Gallus gallus TPM3 (Uncharacterized protein)

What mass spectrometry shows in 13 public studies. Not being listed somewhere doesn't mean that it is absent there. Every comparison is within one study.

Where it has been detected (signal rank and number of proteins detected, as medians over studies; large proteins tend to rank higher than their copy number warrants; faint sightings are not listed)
  skeletal muscle [no. 45 of 1000 (1 study)]
  midbrain [no. 150 of 5800 (1 study)]
  breast muscle [no. 64 of 840 (2 studies, 62 to 66)]
  embryonic fibroblasts [no. 120 of 2300 (1 study)]
  DT40 cells [no. 300 of 5100 (2 studies, 140 to 460)]
  chondrogenic micromass culture [no. 380 of 5900 (1 study)]
  brain [no. 450 of 6300 (1 study)]
  liver [no. 370 of 3300 (2 studies, 100 to 640)]
  bursa of Fabricius (Gallus gallus with Reticuloendotheliosis virus) [no. 1200 of 5600 (1 study)]

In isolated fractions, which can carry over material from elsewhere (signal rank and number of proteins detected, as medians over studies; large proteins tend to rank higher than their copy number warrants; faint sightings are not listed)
  DT40 cells, chromatin [no. 530 of 4200 (1 study)]
  pectoralis major muscle, sarcoplasmic reticulum [no. 500 of 1700 (1 study)]

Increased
  chondrogenic micromass cultures from chicken embryonic limb bud chondroprogenitor cells | day 15 vs day 1 of chondrogenic culture | 2.4x (n=3)
  chondrogenic micromass cultures from chicken embryonic limb bud chondroprogenitor cells | day 6 vs day 1 of chondrogenic culture | 1.8x (n=3)

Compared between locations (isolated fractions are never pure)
  Gallus gallus embryo cells | migrasomes (collagen) vs cell body | 1.3x lower (n=3)
  Gallus gallus embryo cells | migrasomes (trypsin) vs cell body | 1.4x lower (n=2)